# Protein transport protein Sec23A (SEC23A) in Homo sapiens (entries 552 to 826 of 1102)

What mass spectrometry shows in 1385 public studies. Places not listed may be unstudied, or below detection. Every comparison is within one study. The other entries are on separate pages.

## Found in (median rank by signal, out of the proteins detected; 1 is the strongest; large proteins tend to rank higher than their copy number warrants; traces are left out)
• HT-1080 cells  rank 1500 of 5000 (5 studies, 770 to 2000)
• pelvis  rank 1500 of 5400 (1 study)
• cortical plate  rank 1100 of 2600 (1 study)
• RS4;11 cells  rank 1600 of 5800 (1 study)
• vertebra  rank 1600 of 5700 (1 study)
• esophagus  rank 1400 of 4600 (4 studies, 390 to 2000)
• RC-K8 cells  rank 1800 of 7800 (1 study)
• left ventricle  rank 1500 of 5000 (5 studies, 1200 to 2400)
• SK-MEL-147 cells  rank 1900 of 8000 (1 study)
• visceral adipose tissue  rank 1000 of 2400 (2 studies, 910 to 1100)
• monocytes (Homo sapiens with Zika virus)  rank 1100 of 2800 (1 study)
• gastric tumor tissue immune cells  rank 850 of 1600 (1 study)
• U1 cells (Homo sapiens with Human immunodeficiency virus 1)  rank 1700 of 6400 (1 study)
• iPSC-derived neural stem cells  rank 820 of 1500 (1 study)
• NB4 cells  rank 1500 of 4900 (2 studies, 1200 to 1700)
• glomerulus  rank 910 of 1900 (3 studies, 780 to 1200)
• MDA-MB-231-LM2 cells  rank 1600 of 5600 (1 study)
• breast  rank 1100 of 2600 (5 studies, 510 to 1600)
• glomeruli  rank 1300 of 3800 (2 studies, 810 to 1800)
• entorhinal cortex  rank 1500 of 4800 (1 study)
• heart  rank 1400 of 4300 (2 studies, 1300 to 1500)
• Merkel cell carcinoma xenograft tumor (Homo sapiens with Mus musculus)  rank 2200 of 11000 (1 study)
• microglia  rank 1800 of 7200 (1 study)
• occipital cortex  rank 1300 of 3800 (1 study)
• embryonic stem cells  rank 1800 of 7100 (6 studies, 1200 to 4600)
• skin-derived mast cells  rank 1400 of 4100 (1 study)
• AGS cells  rank 1600 of 5300 (3 studies, 1000 to 1700)
• ventricular zone  rank 1100 of 2600 (1 study)
• ERα-CALUX cells  rank 1500 of 4700 (1 study)
• blood neutrophils  rank 1300 of 3500 (10 studies, middle half 980 to 1500)
• SW480 cells  rank 1800 of 6700 (8 studies, middle half 1300 to 2300)
• H292 cells  rank 880 of 1700 (1 study)
• ReN-derived astrocytes  rank 1000 of 2300 (1 study)
• ACHN cells  rank 1300 of 3400 (1 study)
• mature monocyte-derived dendritic cells (Homo sapiens with human herpesvirus 2)  rank 1300 of 3800 (1 study)
• HCT116 cells  rank 1600 of 5100 (30 studies, middle half 1300 to 1800)
• cerebellum  rank 1300 of 3700 (5 studies, 1000 to 1500)
• epidermis  rank 990 of 2100 (2 studies, 920 to 1100)
• CD3+ T cells  rank 1200 of 3100 (1 study)
• SU.86.86 cells  rank 1900 of 7900 (1 study)
• peripheral blood AML blasts  rank 1600 of 5500 (1 study)
• appendix  rank 980 of 2000 (1 study)
• parietal cortex  rank 1300 of 3700 (1 study)
• neural progenitor cells  rank 1700 of 5700 (5 studies, 1100 to 1800)
• right atrial appendage  rank 1400 of 3900 (1 study)
• Huh7 cells (Homo sapiens with Severe acute respiratory syndrome coronavirus 2)  rank 1700 of 5900 (2 studies, 1300 to 2100)
• alveolar type 2 epithelial cells  rank 1100 of 2600 (1 study)
• Ramos cells  rank 1500 of 4500 (5 studies, 1200 to 1700)
• adipose tissue mast cells  rank 1200 of 3000 (1 study)
• A375 cells  rank 1700 of 5900 (14 studies, middle half 1400 to 1900)
• MEG-01 cells  rank 1900 of 7300 (2 studies, 1100 to 2700)
• OCI-Ly1 cells  rank 2000 of 7900 (1 study)
• monocyte-derived macrophages  rank 1500 of 4300 (9 studies, middle half 1200 to 1500)
• SW1463 cells  rank 2100 of 8600 (1 study)
• luminal progenitor cells  rank 1700 of 5800 (1 study)
• SK-N-BE(2)-C cells  rank 1500 of 4700 (1 study)
• Caki-1 cells  rank 1200 of 2800 (2 studies, 810 to 1500)
• ES-2 cells  rank 1500 of 4800 (1 study)
• NUGC cells  rank 1100 of 2200 (1 study)
• MKN cells  rank 1100 of 2200 (1 study)
• temporal artery  rank 1400 of 4200 (1 study)
• CD8+ T cell clones  rank 1200 of 2800 (1 study)
• MelJuSo cells  rank 1600 of 5000 (2 studies, 980 to 2200)
• neutrophils  rank 1200 of 3100 (4 studies, 980 to 1500)
• frontal lobe  rank 1200 of 3000 (1 study)
• rectal cancer  rank 1400 of 4000 (1 study)
• T cells  rank 1400 of 3700 (7 studies, 1100 to 2200)
• 143B cells  rank 1500 of 4500 (1 study)
• lung alveoli  rank 930 of 1700 (1 study)
• CHME3 cells  rank 1400 of 3800 (1 study)
• A431 cells  rank 2000 of 7900 (3 studies, 1400 to 2600)
• SW480 and SW620 cells  rank 1400 of 3700 (1 study)
• HMy2.C1R cells  rank 2000 of 7700 (1 study)
• placenta  rank 1000 of 2100 (2 studies, 920 to 1200)
• Mast97 cells  rank 2100 of 8700 (1 study)
• AMO-1 cells  rank 1700 of 5300 (1 study)
• VCaP cells  rank 1800 of 6300 (2 studies, 1100 to 2500)
• CA1 region of hippocampus  rank 1700 of 5300 (1 study)
• prostate cancer organoids  rank 1900 of 7100 (1 study)
• kidney tubules  rank 1600 of 5000 (1 study)
• Mono-Mac-6 cells  rank 1800 of 6000 (1 study)
• NCM460 cells  rank 850 of 1300 (1 study)
• meninges  rank 1300 of 3100 (1 study)
• infrarenal aorta  rank 1100 of 2300 (1 study)
• DLD-1 cells  rank 1400 of 3800 (9 studies, middle half 1100 to 1600)
• neurons  rank 1800 of 5800 (1 study)
• bone marrow  rank 1400 of 3800 (2 studies, 1200 to 1700)
• skin tumor  rank 1900 of 6500 (1 study)
• HK-2 cells  rank 1600 of 4600 (2 studies, 1000 to 2100)
• left ventricle myocardium  rank 1200 of 2700 (2 studies)
• HaCaT cells (Homo sapiens with Human alphaherpesvirus 1)  rank 1800 of 5800 (1 study)
• SH-SY5Y cells  rank 2000 of 7500 (13 studies, middle half 1700 to 2300)
• iPSC-derived neural stem cells (Homo sapiens with Dengue virus)  rank 910 of 1500 (1 study)
• monocytes  rank 1300 of 2900 (4 studies, 1100 to 1600)
• pancreatic ductal adenocarcinoma cells  rank 890 of 1400 (1 study)
• KG-1 cells  rank 1800 of 6000 (1 study)
• peripheral blood mononuclear cells  rank 1800 of 6100 (4 studies, 1300 to 2200)
• SK-N-SH cells (Homo sapiens with Japanese encephalitis virus)  rank 1300 of 3200 (1 study)
• tonsil  rank 1400 of 3600 (2 studies, 1200 to 1700)
• cerebral cortex  rank 1800 of 5500 (5 studies, 1600 to 2200)
• NIH:OVCAR-3 cells  rank 1700 of 4900 (1 study)
• double-positive cells  rank 1800 of 5800 (1 study)
• gastric tumor tissue  rank 920 of 1500 (1 study)
• olfactory mucosa  rank 1400 of 3300 (1 study)
• HPDE cells  rank 1200 of 2500 (1 study)
• BPH1 cells  rank 960 of 1600 (1 study)
• Capan-2 cells  rank 1200 of 2400 (3 studies, 1000 to 1200)
• conventional CD4+ T cells  rank 1300 of 3000 (1 study)
• NCI-H292 cells  rank 1100 of 2000 (1 study)
• SK-N-SH cells (Homo sapiens with West Nile virus)  rank 1400 of 3200 (1 study)
• induced regulatory T cells  rank 1400 of 3500 (1 study)
• brain  rank 1700 of 4700 (5 studies, 660 to 2200)
• EOL-1 cells  rank 1900 of 5900 (1 study)
• chronic lymphocytic leukemia cells  rank 1500 of 3800 (3 studies, 960 to 1600)
• ECRF24 cells  rank 1400 of 3300 (1 study)
• SK-MEL-2 cells  rank 2000 of 6600 (1 study)
• lymph node  rank 1100 of 2000 (1 study)
• iPS cells  rank 1500 of 3800 (4 studies, 1200 to 1700)
• ALL-SIL cells  rank 1400 of 3300 (1 study)
• trigeminal ganglion  rank 1200 of 2300 (1 study)
• dermal interstitial fluid  rank 890 of 1300 (1 study)
• frontal cortex  rank 1600 of 3900 (4 studies, 960 to 2200)
• ML-2 cells  rank 1900 of 5800 (1 study)
• MAST109 cells  rank 2300 of 8700 (1 study)
• SK-N-SH cells  rank 1400 of 3300 (1 study)
• SEM cells  rank 2300 of 8100 (1 study)
• cortical neurons  rank 1200 of 2200 (1 study)
• CD4+ CAR-T cells  rank 1800 of 5100 (1 study)
• olfactory bulb  rank 1400 of 3000 (2 studies, 1000 to 1700)
• regulatory T cells  rank 1400 of 3100 (1 study)
• naive pluripotent stem cells  rank 1600 of 4300 (1 study)
• MV4-11 cells  rank 2100 of 6700 (5 studies, 1400 to 2600)
• PANC-1 and stellate cell co-culture  rank 1200 of 2200 (1 study)
• HCC1937 cells  rank 1600 of 4100 (1 study)
• occipital artery  rank 1600 of 4200 (1 study)
• bile  rank 1100 of 2000 (2 studies, 1100 to 1200)
• N/TERT-1 keratinocytes  rank 2100 of 6900 (1 study)
• monocyte-derived dendritic cells  rank 1200 of 2100 (1 study)
• U937 cells  rank 1900 of 5400 (6 studies, 860 to 2000)
• KM12C cells  rank 2100 of 6800 (1 study)
• T47D cells  rank 1700 of 4300 (8 studies, middle half 1400 to 1800)
• interventricular septum  rank 1900 of 5400 (1 study)
• right ventricle myocardium  rank 1300 of 2600 (1 study)
• embryoid bodies  rank 2200 of 7200 (1 study)
• MOLM-13 cells  rank 1800 of 4800 (4 studies, 1500 to 2300)
• KCNR cells  rank 2400 of 8700 (1 study)
• SCC-25 cells  rank 1500 of 3300 (1 study)
• NCI-H929 cells  rank 2400 of 8500 (1 study)
• bile duct  rank 1800 of 4600 (1 study)
• JSQ-3 cells  rank 1500 of 3300 (1 study)
• exocrine pancreas  rank 2000 of 5800 (2 studies, 1900 to 2100)
• middle temporal gyrus  rank 1500 of 3200 (1 study)
• hippocampus  rank 1700 of 4100 (4 studies, 1200 to 2000)
• CD8+ CAR-T cells  rank 2100 of 6400 (1 study)
• high-grade glioma  rank 1600 of 3500 (2 studies, 1200 to 1900)
• LN-229 cells  rank 1400 of 2900 (1 study)
• low-grade serous ovarian carcinoma cell lines  rank 2000 of 5500 (1 study)
• A375R cells  rank 2000 of 5600 (1 study)
• motor cortex  rank 1500 of 3000 (1 study)
• HCT-15 cells  rank 2000 of 5400 (1 study)
• H1688 cells  rank 1200 of 2200 (1 study)
• T2 cells  rank 1800 of 4700 (1 study)
• low-grade serous ovarian cancer cells  rank 1600 of 3400 (1 study)
• skull  rank 1800 of 4200 (2 studies, 1500 to 2000)
• gingival crevicular fluid (Homo sapiens with microbial community)  rank 1300 of 2500 (1 study)
• OMM2.5 cells  rank 1600 of 3400 (1 study)
• LP-1 cells  rank 2400 of 8100 (1 study)
• premotor cortex  rank 1600 of 3700 (1 study)
• K029A cells  rank 2200 of 6600 (1 study)
• sensorimotor cortex  rank 1500 of 3200 (1 study)
• thrombus  rank 1300 of 2300 (1 study)
• 1411H cells  rank 1200 of 2100 (1 study)
• trophoblast stem cells  rank 1800 of 4400 (1 study)
• substantia nigra  rank 2000 of 5000 (2 studies, 1800 to 2100)
• VM-Cub-1 cells  rank 1300 of 2400 (1 study)
• H1944 cells  rank 1400 of 2700 (1 study)
• stem cell-derived islets  rank 1900 of 4700 (1 study)
• HSB-2 cells  rank 1600 of 3300 (1 study)
• CCRF-CEM cells  rank 1700 of 3600 (1 study)
• SET-2 cells  rank 2100 of 5900 (1 study)
• bronchoalveolar lavage fluid  rank 1600 of 3200 (2 studies, 910 to 2200)
• ME-1 cells  rank 2100 of 5800 (1 study)
• H460 cells  rank 1900 of 4800 (2 studies, 1700 to 2100)
• skeletal muscle fibers  rank 1400 of 2400 (3 studies, 1200 to 2200)
• glioblastoma tumor  rank 1600 of 3100 (1 study)
• temporal lobe  rank 1700 of 3800 (1 study)
• amniotic fluid cells  rank 1500 of 2700 (1 study)
• skeletal muscle  rank 1500 of 2800 (10 studies, middle half 1200 to 1800)
• PEER cells  rank 1600 of 3400 (1 study)
• Kasumi-1 cells  rank 1900 of 4500 (3 studies, 1600 to 2200)
• HPAC cells  rank 1800 of 4100 (2 studies, 1100 to 2500)
• activated CD4+ T cells  rank 1700 of 3400 (1 study)
• NT2-D1 cells  rank 2000 of 4800 (1 study)
• bone marrow leukemic blasts  rank 1300 of 2200 (1 study)
• UT-7 cells  rank 2200 of 5900 (1 study)
• umbilical cord blood  rank 1300 of 2200 (1 study)
• LOUCY cells  rank 1700 of 3600 (1 study)
• soleus muscle  rank 2000 of 4700 (2 studies, 1800 to 2100)
• KARPAS-45 cells  rank 1700 of 3400 (1 study)
• perirhinal cortex  rank 2000 of 4900 (1 study)
• CD34+ bone marrow cells  rank 1900 of 4100 (1 study)
• OE33 cells  rank 2000 of 4600 (2 studies, 1800 to 2100)
• PL-21 cells  rank 2200 of 5700 (1 study)
• B-ALL cells  rank 1200 of 1800 (1 study)
• THP-1 macrophages (Homo sapiens with Vaccinia virus)  rank 2500 of 7200 (1 study)
• SK-BR-3 cells  rank 2200 of 5600 (3 studies, 1400 to 3800)
• SQ20B cells  rank 1700 of 3200 (1 study)
• CD8+ T cells  rank 1400 of 2400 (4 studies, 720 to 1800)
• SW620 cells  rank 2400 of 6700 (4 studies, 1500 to 2800)
• MUTZ-3 cells  rank 1900 of 4200 (1 study)
• MOLT-4 cells  rank 2200 of 5600 (2 studies)
• OCI-AML3 cells  rank 1900 of 4300 (3 studies, 1100 to 2300)
• SCC61 cells  rank 1700 of 3300 (1 study)
• OCI-AML2 cells  rank 2200 of 5200 (2 studies, 1900 to 2400)
• HL-60 cells  rank 2200 of 5500 (4 studies, 1600 to 2500)
• SIG-M5 cells  rank 2300 of 5800 (1 study)
• MDA-MB-468 cells  rank 2200 of 5600 (5 studies, 1500 to 2800)
• HEL cells  rank 2200 of 5500 (1 study)
• K562 cells  rank 2500 of 6900 (17 studies, middle half 2100 to 2900)
• esophageal epithelium  rank 1500 of 2500 (1 study)
• RD cells (Homo sapiens with Enterovirus A71)  rank 1600 of 2600 (1 study)
• KM12SM cells  rank 2500 of 6700 (1 study)
• OPM-2 cells  rank 2800 of 8100 (1 study)
• HGEK-16 gingival keratinocytes  rank 1700 of 3100 (1 study)
• H1975 cells  rank 1700 of 3000 (1 study)
• MM6 cells  rank 2400 of 5900 (1 study)
• CuFi-5 cells  rank 1900 of 3700 (1 study)
• cultured adipocytes  rank 2400 of 6000 (1 study)
• SD-1 cells  rank 2400 of 5700 (1 study)
• ACH-3P cells  rank 1600 of 2600 (1 study)
• HGEK-16 gingival keratinocytes (Homo sapiens with Aggregatibacter aphrophilus)  rank 1800 of 3300 (1 study)
• dental plaque (microbial community with Homo sapiens)  rank 1600 of 2500 (1 study)
• TT cells  rank 2900 of 8100 (1 study)
• MM.1S cells  rank 2500 of 5900 (7 studies, 730 to 2800)
• OCI-AML5 cells  rank 2500 of 5900 (1 study)
• nasal epithelium ALI culture  rank 2100 of 4300 (1 study)
• HGEK-16 gingival keratinocytes (Homo sapiens with Aggregatibacter actinomycetemcomitans)  rank 1900 of 3300 (1 study)
• pancreatic islets  rank 2200 of 4700 (3 studies, 2200 to 2300)
• HEK293A cells  rank 2200 of 4400 (1 study)
• acute myeloid leukemia cells  rank 2200 of 4300 (1 study)
• thymus  rank 1800 of 3100 (1 study)
• HEL92.1.7 cells  rank 2500 of 5800 (1 study)
• OMM2.3 cells  rank 1900 of 3300 (1 study)
• stem cell-derived cerebral organoids  rank 2500 of 5600 (1 study)
• NCI-H660 cells  rank 3300 of 9500 (1 study)
• nasal epithelium ALI culture (Homo sapiens with Severe acute respiratory syndrome coronavirus 2)  rank 2200 of 4300 (1 study)
• JJN-3 cells  rank 3100 of 8400 (1 study)
• medulla oblongata  rank 1900 of 2900 (1 study)
• nasal mucosa  rank 2200 of 4000 (1 study)
• stratum corneum  rank 2100 of 3500 (1 study)
• AML blasts  rank 2700 of 5800 (2 studies, 1300 to 4000)
• melanoma tumor  rank 1800 of 2700 (1 study)
• HGEK-16 gingival keratinocytes (Homo sapiens with Aggregatibacter aphrophilus with Aggregatibacter actinomycetemcomitans)  rank 2000 of 3300 (1 study)
• MOLT-16 cells  rank 2000 of 3400 (1 study)
• CaOV3 cells  rank 2500 of 5000 (1 study)
• epidermal keratinocytes  rank 1900 of 2900 (3 studies, 910 to 2000)
• SUP-T1 cells  rank 2000 of 3100 (1 study)
• tumor-associated macrophages  rank 2500 of 4700 (2 studies, 1100 to 3800)
• RPMI-8226 cells  rank 2900 of 6200 (2 studies, 2900 to 3000)
• COR-L24 cells  rank 3500 of 8500 (1 study)
• BeWo b30 cells  rank 2400 of 4000 (1 study)
• MKL-1 cells (Homo sapiens with Merkel cell polyomavirus)  rank 2400 of 3900 (1 study)
• HPB-ALL cells  rank 2200 of 3200 (1 study)
• brainstem  rank 2500 of 4000 (1 study)
• WaGa cells (Homo sapiens with Merkel cell polyomavirus)  rank 2500 of 4000 (1 study)
• hematopoietic stem cells  rank 2300 of 3500 (1 study)
• PLB-985 cells  rank 3100 of 5900 (1 study)
• THP-1 cells  rank 3300 of 6100 (8 studies, middle half 2900 to 3700)
• THP-1 macrophages  rank 3100 of 5600 (4 studies, 2500 to 3200)
• SKM-1 cells  rank 3300 of 6000 (1 study)
• EBC-1 cells  rank 3900 of 7100 (1 study)
• mammary xenograft tumor (Homo sapiens with Mus musculus)  rank 5500 of 8100 (1 study)

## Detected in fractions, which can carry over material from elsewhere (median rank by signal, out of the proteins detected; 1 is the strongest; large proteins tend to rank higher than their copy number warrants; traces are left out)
• Man-13 embryonic stem cells, culture medium  rank 42 of 2300 (1 study)
• fibroblasts, organelles (Homo sapiens with Murine respirovirus)  rank 160 of 6700 (1 study)
• fibroblasts, organelles  rank 170 of 6700 (1 study)